Title: Mediator of RNA polymerase II transcription subunit 20 (Med20) in Mus musculus [Q9R0X0]

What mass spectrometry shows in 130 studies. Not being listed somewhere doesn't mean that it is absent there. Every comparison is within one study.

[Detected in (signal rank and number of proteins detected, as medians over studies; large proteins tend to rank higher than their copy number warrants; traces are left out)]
- spinal cord stem cell cultures: #2200 of 7700 (1 study)
- CGR8 cells: #2600 of 6000 (1 study)
- primary neurons: #3200 of 9200 (1 study)
- spermatogonia: #2700 of 5900 (2 studies, 1900 to 3500)
- round spermatids: #2900 of 7000 (1 study)
- MII oocytes: #2600 of 5200 (2 studies, 2500 to 2700)
- pancreatic cancer organoids: #2600 of 5100 (1 study)
- late 1-cell embryo: #2600 of 5200 (2 studies, 2500 to 2700)
- mini-oocytes: #2800 of 6000 (1 study)
- LLC cells: #2800 of 5500 (1 study)
- pluripotent stem cells: #3200 of 7000 (1 study)
- microglia: #3200 of 7200 (4 studies, 2200 to 4400)
- embryo: #2900 of 5400 (2 studies, 2500 to 3300)
- CD4+ T cells: #3400 of 7100 (7 studies, 2500 to 5300)
- ML-1 cells: #3400 of 7100 (1 study)
- T cells: #3300 of 6800 (2 studies, 2800 to 3900)
- Neuro-2a cells: #3500 of 7200 (2 studies, 3300 to 3700)
- embryonic stem cells: #3000 of 5200 (19 studies, middle half 2300 to 3500)
- IMG microglial cells: #3700 of 7700 (2 studies, 3600 to 3800)
- Hoxb8 progenitor cells: #2900 of 4800 (1 study)
- hepatoma cells: #3900 of 8600 (1 study)
- Th17 cells: #3300 of 6000 (1 study)
- Th2 cells: #3600 of 7200 (1 study)
- spermatocytes: #3500 of 7000 (1 study)
- lung adenocarcinoma cells: #3200 of 5500 (1 study)
- somites: #3700 of 7500 (1 study)
- head: #3300 of 5800 (1 study)
- splenic red pulp macrophages: #3500 of 6400 (1 study)
- full-grown oocytes: #2800 of 4200 (1 study)
- mIMCD3 cells: #3200 of 5400 (1 study)
- cytotoxic T cells: #3700 of 6800 (3 studies, 3100 to 3800)
- anterior presomitic mesoderm: #3900 of 7500 (1 study)
- posterior presomitic mesoderm: #3900 of 7400 (1 study)
- gastruloids: #3200 of 5000 (1 study)
- BMA3.1A7 cells: #3400 of 5500 (1 study)
- muscle stem cells: #3500 of 5900 (2 studies, 2700 to 4300)
- embryonic fibroblasts: #3900 of 6900 (10 studies, middle half 3400 to 4200)
- lymph node T cells: #3900 of 7000 (1 study)
- B16 cells: #3500 of 5600 (1 study)
- MH22a cells: #3700 of 6300 (1 study)
- BV-2 cells: #4000 of 7100 (2 studies, 3800 to 4200)
- blood progenitor cells: #4400 of 8300 (1 study)
- hematopoietic progenitor cells: #3900 of 6600 (1 study)
- CD8+ T cells: #4100 of 7100 (9 studies, middle half 3600 to 4400)
- thymus: #4300 of 7900 (2 studies, 4000 to 4600)
- Hepa 1-6 cells: #4300 of 7800 (1 study)
- testis: #4200 of 7200 (3 studies, 4000 to 5300)
- Ba/F3 cells: #3700 of 5700 (1 study)
- B cells: #4100 of 6800 (2 studies, 3900 to 4300)
- tenocytes: #3900 of 6200 (1 study)
- cardiac outflow tract: #4000 of 6200 (1 study)
- peritoneal macrophages: #4200 of 6800 (1 study)
- spinal cord macrophages: #4700 of 8400 (1 study)
- bone marrow-derived macrophages: #4300 of 7100 (4 studies, 2400 to 5100)
- LM3 cells: #3900 of 5800 (1 study)
- pancreatic islets: #4900 of 8500 (2 studies, 4300 to 5500)
- B16-F10 cells: #4600 of 7400 (1 study)
- spleen: #5000 of 8600 (2 studies, 4700 to 5200)
- neuroblastoma tumor: #4900 of 8200 (2 studies, 4200 to 5500)
- astrocytes: #4300 of 6200 (1 study)
- fibroblasts: #4900 of 7900 (1 study)
- bone marrow inflammatory monocytes: #4500 of 6700 (1 study)
- MutuDC cells: #4500 of 6400 (1 study)
- pancreatic cancer cells: #4700 of 7100 (1 study)
- cortical neurons: #5100 of 7700 (2 studies, 4700 to 5500)
- intestinal epithelial cells: #5000 of 7300 (1 study)
- colon epithelial cells: #5200 of 7700 (1 study)
- hippocampus: #5200 of 7500 (2 studies, 4600 to 5800)
- glomeruli: #5900 of 9700 (1 study)
- liver: #6000 of 9700 (2 studies, 5100 to 6900)
- kidney: #6800 of 11000 (1 study)

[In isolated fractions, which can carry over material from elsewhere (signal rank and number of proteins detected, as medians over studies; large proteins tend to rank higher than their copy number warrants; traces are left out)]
- C2C12 cells, nucleus: #1600 of 5800 (1 study)

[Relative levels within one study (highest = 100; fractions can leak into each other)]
- late 1-cell embryo 100, MII oocytes 87, late 2-cell embryo 22
- MII oocytes 100, late 1-cell embryo 90, blastocyst 80, morula 59, down to 4-cell embryo 37
- microglia 100, BV-2 cells 48, cultured microglia 15
- fractions of neural stem cells: nucleus 100, whole 47, cytosol 42

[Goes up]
- EpCAM+ colonic epithelial cells sorted from distal colon of C57BL/6 mice | wild-type C. rodentium-attached cells (6 dpi) vs uninfected | 1.3x (n=3)
- EpCAM+ colonic epithelial cells sorted from distal colon of C57BL/6 mice | CRM12 C. rodentium-attached cells (6 dpi) vs uninfected | 1.4x (n=3)
- immortalized mouse embryonic fibroblasts | Lonp1 siRNA knockdown (48 h) vs non-targeting siRNA | quantified only in LONP1 KD (n=3)

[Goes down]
- single pre-implantation mouse embryos | mTOR inhibitor (2 days) vs normal E4.5 | 1.7x (n=5)
- single pre-implantation mouse embryos | mTOR inhibitor (5 days) vs normal E4.5 | 1.7x (n=4)
- membrane fraction of bone marrow cells from INR leukemic mice co-cultured with bone marrow endothelial cells | Compound 27 Elovl1 inhibitor (7 days) vs vehicle | 2x (n=3)
- brain of C57BL/6J mice | 4 weeks vs 1 week of age | 1.9x (n=9)
- kidney of C57BL/6J mice | 4 weeks vs 1 week of age | 2.1x (n=10)
- late 2-cell embryos of B6D2F1 mice vs late 1-cell embryos of B6D2F1 mice | late 2-cell embryos vs late 1-cell embryos | 4.5x (n=2)
- mouse oocytes and preimplantation embryos | late 2-cell embryo vs late 1-cell embryo | 2.1x (n=3)
- cultured primary mouse mast cells | IgE and IL-4 vs untreated | 2.6x (n=4)
- spleen of C57BL/6J mice | 4 weeks vs 1 week of age | 1.6x (n=10)

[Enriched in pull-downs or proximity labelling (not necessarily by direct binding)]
- streptavidin pull-downs from mouse embryonic stem cells expressing a p300 proximity-labelling fusion | biotin-labelled p300 proximity pull-down vs no-biotin control | quantified only in Plus biotin (n=6)
- streptavidin pull-downs from mouse gastruloids expressing a p300 proximity-labelling fusion | biotin-labelled p300 proximity pull-down vs no-biotin control | 5x (n=3)

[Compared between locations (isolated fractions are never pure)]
- mouse neural stem cells | nucleus vs whole cell input | 2.1x higher (n=4)
- mouse neural stem cells | nucleus vs cytosol | 2.3x higher (n=4)
- Mus musculus | pDC vs cDC1 | 4x higher (n=4)